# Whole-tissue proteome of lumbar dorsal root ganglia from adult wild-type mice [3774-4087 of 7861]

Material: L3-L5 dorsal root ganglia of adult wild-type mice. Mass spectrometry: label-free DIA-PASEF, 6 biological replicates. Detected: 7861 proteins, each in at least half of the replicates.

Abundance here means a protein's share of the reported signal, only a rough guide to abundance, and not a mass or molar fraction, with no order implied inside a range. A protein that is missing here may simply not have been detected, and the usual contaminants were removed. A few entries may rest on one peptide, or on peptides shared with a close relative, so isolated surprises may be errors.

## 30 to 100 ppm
* Acsf3
* Adi1
* Adipoq
* Akt1
* Alg5
* Amigo1
* Atg5
* Bcan
* Brk1
* C8b
* Ccpg1
* Cdk9
* Cds1
* Cfap20
* Cfi
* Chka
* Chkb
* Chpt1
* Ciao1
* Ciapin1
* Commd5
* Coq3
* Cpeb2
* Csnk1g1/Csnk1g3
* Csrp2
* Cuedc2
* Cyth1
* Dars2
* Dcaf5
* Def6
* Dhfr
* Dido1
* Dlg2
* Efnb2
* Eif2ak3
* Eif2b1
* Elac2
* Elovl5
* Ephb6
* Exoc5
* Fads3
* Fam20b
* Fhit
* Fitm2
* Fkbp9
* Flad1
* Gcat
* Ggps1
* Gimap4
* Golga7
* Hacd2
* Igk-V19-17
* Isoc2a
* Jakmip1
* Kctd16
* Kdm1a
* Lancl3
* Lgi2
* Lias
* Lsm7
* Mast1
* Med23
* Micall2
* Mlip
* Mog
* Mrpl34
* Mrpl47
* Mrpl50
* Mrps30
* Mtrex
* Mtss1
* Nat8l
* Nelfb
* Nisch
* Nop16
* Nosip
* Notch2
* Nt5c1a
* Nup133
* Pacsin3
* Pald1
* Parn
* Parp4
* Pdp1
* Pdpk1
* Pin4
* Pkn2
* Pnkd
* Pnpla6
* Poglut3
* Ppm1h
* Ppp1r12b
* Ppp2r5a
* Prmt3
* Prpf40a
* Prpf4b
* Prps2
* Prpsap1
* Ptn
* Ptprz1
* Rab9a
* Rad50
* Ralgapa1
* Rap2b
* Rasa3
* Rbm22
* Rfk
* Rilpl1
* Rmnd1
* RO60
* Rp2
* Rrp12
* Rusf1
* Scin
* Sdhc
* Sec16a
* Selenoi
* Serpinb1b
* Serpini1
* Sf3b6
* Slc1a5
* Slc22a18
* Slc25a14
* Slc6a1
* Slc9a1
* Smdt1
* Snx4
* Son
* Sort1
* Srd5a3
* Srek1
* Srpk2
* Srsf10
* Stat2
* Stat6
* Stra6
* Suox
* Syt6
* Tanc2
* Tap1
* Tapbp
* Tars2
* Tdrd3
* Thbs1
* Tmcc3
* Tmem126b
* Trpv2
* Tubg1
* Uap1
* Use1
* Vac14
* Vipas39
* Wdr11
* Wdr13
* Wdr5
* Xrn1
* Yipf3
* Znf22
* Zw10

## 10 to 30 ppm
* Abcc5
* Ablim2
* Acy1
* Adam11
* Adam22
* Als2
* Anapc4
* Apoc3
* Appl2
* Arhgap31
* Armcx1
* Arvcf
* Arxes1/Arxes2
* Atp6v1g2
* B3glct
* Cacnb3
* Camsap2
* Cc2d1a
* Cdc16
* Cdc34
* Cdc37l1
* Cers1
* Chmp7
* Clip3
* Clpx
* Coq6
* Cox15
* Cox7a2l
* Cpsf1
* Cpsf2
* Dcun1d1
* Dnajb6
* Dtd2
* Endog
* Esam
* Faah
* Fcsk
* Fmo5
* Gigyf2
* Gla
* Gpc1
* Gpc6
* Gprasp2
* Grid2
* Gtf2f2
* Gtpbp4
* Hars2
* Hcls1
* Hcn1
* Hlcs
* Hnmt
* Hspbp1
* Ica
* Ifit1
* Ifit3
* Ifitm3
* Ift22
* Igbp1
* Il1rap
* Il6st
* Inmt
* Ip6k1
* Iws1
* Kif13a
* Las1l
* Lef1/Tcf7/Tcf7l1/…
* Limk1
* Lonp2
* Lpcat4
* Mad2l1
* Mettl16
* Mrps2
* Mxra8
* Mycbp
* Myof
* Nostrin
* Nras
* Nudt16l1
* Nup160
* Pard3
* Pctp
* Pcyt1b
* Pde12
* Pde4dip
* Pdzd8
* Pef1
* Phlda3
* Pigu
* Pik3c3
* Pik3r1
* Pla2g7
* Plgrkt
* Poglut2
* Pon1
* Ppif
* Ppp6r1
* Prex1
* Ptpn1
* Ptpn6
* Pum3
* Rab34
* Rabgap1l
* Rad21
* Rbm45
* Rnf126
* Rps6ka2
* Rrm2b
* Sart1
* Sdc3
* Serhl
* Sfr1
* Slc41a1/Slc41a3
* Smarcd1
* Spns1
* Srcin1
* Srr
* Steap4
* Stk38l
* Stx1a
* Supt6h
* Sv2c
* Tamm41
* Tbc1d10a
* Tbc1d9/Tbc1d9b
* Tbce
* Tcaf1
* Tcf25
* Tenm2
* Tex10
* Them5
* Timm10
* Timm29
* Timmdc1
* Tmem104
* Tmem120a
* Tmem175
* Tmem214
* Tmem245
* Tnpo3
* Trim56
* Trmt5
* Txn2
* Txnl4a
* Ube2g2
* Ubl7
* Vps35l
* Vps37c
* Vps39
* Vrk1
* Wasf3
* Washc1
* Wrnip1
* Xrn2
* Znf638
* Zyg11b